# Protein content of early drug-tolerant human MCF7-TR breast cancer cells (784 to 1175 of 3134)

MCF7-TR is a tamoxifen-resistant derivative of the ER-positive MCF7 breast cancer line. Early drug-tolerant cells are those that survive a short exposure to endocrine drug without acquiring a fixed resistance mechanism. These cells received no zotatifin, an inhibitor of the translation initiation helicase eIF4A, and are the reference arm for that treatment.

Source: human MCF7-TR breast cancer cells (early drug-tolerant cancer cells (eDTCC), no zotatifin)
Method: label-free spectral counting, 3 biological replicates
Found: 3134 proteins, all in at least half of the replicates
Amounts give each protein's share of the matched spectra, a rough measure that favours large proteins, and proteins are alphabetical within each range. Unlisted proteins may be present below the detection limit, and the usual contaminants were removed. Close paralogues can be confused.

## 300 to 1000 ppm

ABCE1
ABHD11
ACACA
ACTN3
ACY1
ADH5
ADK
AGK
AKR1A1
ANKFY1
ANKHD1
AP1M2
APOL2
ASMTL
ATP2A1
ATP2B1
ATP5F1C
ATP5F1D
ATP5PB
ATP6V1B2
BDH1
CALM1
CAPNS1
CAPZA1
CARS1
CCDC124
CCDC47
CDK5RAP3
CLUH
CORO1B
CPT2
CTPS2
CYB5B
CYFIP1
DCPS
DDX19A
DDX42
DNAJA1
DNAJB11
DRG1
EEF1B2
EIF1
EIF3D
FBL
FKBP5
GLRX3
GOLGA5
GSS
H1-10
H1-4
H3C1
H3C15
HEXA
HNRNPAB
HRAS
ILVBL
INPPL1
IPO9
LGALS3
MSH2
NAGLU
NDUFA9
NOL3
NPEPL1
NPLOC4
NQO1
NSFL1C
NUP54
PAPSS2
PARP9
PFKM
PPP2R2A
PREB
PRPF31
PSMA5
PSMB3
PTPA
RAB3A
RAB5B
RAD23B
RBM39
RCC1
RHOC
RNF213
RPL11
RPS17
RPS6
RSL1D1
SBDS
SEC63
SEPTIN8
SLC25A12
SNRPB
SNRPD2
SQOR
SRP54
SRPRB
TAP1
TNKS1BP1
TPM2
TXNDC5
TXNL1
USP10
USP14
VPS45
XRN2

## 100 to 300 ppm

ABCF3
ACADSB
ACAT1
ACO1
ACOT7
ACOX3
ACSL1
ACSL3
ACSS3
ADRM1
AK4
AKR7A2
ALCAM
ALDH4A1
ALDH9A1
ANP32B
ANXA4
AP3B1
API5
ARFGEF1
ARL1
ARPC1B
ASPH
ATP6V1A
BAG5
BOP1
BZW1
BZW2
CACYBP
CALU
CAPN1
CAPZA2
CARHSP1
CARM1
CBX5
CC2D1A
CD276
CD81
CHCHD3
CMPK1
CNBP
COG3
COPZ1
CPNE1
CRABP1
CRK
CSTF3
CTNNA2
CTNNB1
CTSB
CUL3
CUTA
CYB5R3
DARS2
DBR1
DDRGK1
DDX18
DHCR7
DIS3
DLAT
DSTN
DYNC1I2
EEF1E1
EIF2D
EIF3E
EIF3J
EIF5A2
EIF5B
EPB41L5
ERMP1
FAHD2A
FAM83H
G3BP1
GALNT7
GCLC
GEMIN5
GET3
GIPC1
GLB1
GMFB
GMPPB
GNAI3
GNB4
GNL3
GNPDA1
GRIPAP1
GSN
GSTO1
GTPBP4
GYS1
H1-3
H1-5
H2AC21
HARS2
HEXB
HID1
HLA-B
HMGB2
HMOX2
HNRNPDL
HNRNPH3
HNRNPUL2
HSP90AA5P
ICAM1
IDE
IDH3B
IDI1
IFIT5
IGF2R
INF2
IRF9
ISOC2
ITGB1
IVD
KHDRBS1
KPNA3
KPNA5
KPNA6
KRAS
KRT7
L2HGDH
LAMA5
LARP1
LIMA1
LRATD2
LRRC1
LRRFIP1
MAL2
MAPK3
MAPRE1
MARCKSL1
MAVS
MCCC1
MDH1
MLEC
MMS19
MYG1
MYH11
MYO5C
NAA15
NACA
NADK2
NAP1L4
NCBP1
NCLN
NDUFA10
NDUFA5
NIPSNAP3A
NIT2
NMD3
NOP9
NSDHL
NT5C3A
NUDT5
NUP160
NXF1
OGA
OTUB1
PABPC4
PABPN1
PAPSS1
PCCB
PDHA1
PES1
PFAS
PGAM5
PGP
PICALM
PITPNB
PLIN3
PLRG1
PLS1
POLR1C
PPP1R12A
PPP1R7
PPP2CB
PPP4C
PPP6C
PPT1
PRDX3
PRKACA
PRKACB
PRPF4
PRPS1
PRPS2
PSIP1
PSMB2
PSMB6
PSMD4
PSME3
PTGES2
PTGES3
PUS1
RAB21
RAB35
RAB5A
RAB5C
RAB6B
RAB8B
RAC1
RANGAP1
RAP2C
RAVER1
RBBP4
RBM14
RBMX
RPL15
RPL17
RPL22
RPL23
RPL23A
RPLP1
RPP30
RPS13
RPS14
RPS9
SACM1L
SAFB
SAMM50
SART3
SDSL
SEC11A
SEC22B
SEC23A
SEC24D
SEL1L
SERPINB6
SH3BGRL
SHMT1
SHPK
SIN3A
SKIC8
SKP1
SLC25A3
SMARCA2
SMARCA4
SMARCE1
SMC1A
SMC3
SMS
SMU1
SNRPA1
SP100
SPAG9
SQSTM1
SRRT
SRSF3
SRSF7
SSBP1
SSR4
STAT3
STIP1
STK26
STRBP
SUCLA2
SUCLG1
SULT1A1
SULT1A3
SUPT5H
TALDO1
TBL2
TCOF1
TFG
TFRC
THOC2
THRAP3
TIMM50
TNPO3
TOMM22
TOR1AIP1
TPM3
TPP2
TST
UBA6
UBE2K
UBE2L6
UCHL5
USP9X
VPS26A
VWA8
WASHC4
WASHC5
WDR11
YWHAH
ZMPSTE24
ZNG1A